**TG 14:1_15:0_16:1**

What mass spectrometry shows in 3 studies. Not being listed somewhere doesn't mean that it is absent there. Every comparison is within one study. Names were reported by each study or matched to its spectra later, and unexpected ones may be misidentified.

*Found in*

Angus cells (Canis lupus familiaris) — 1 study
C2 cells (Canis lupus familiaris) — 1 study
CMT12 cells (Canis lupus familiaris) — 1 study
CMT27 cells (Canis lupus familiaris) — 1 study
OSA8 cells (Canis lupus familiaris) — 1 study
Tyler1 cells (Canis lupus familiaris) — 1 study
skeletal muscle (Danio rerio) — 1 study
22Rv1 cells (Homo sapiens) — 1 study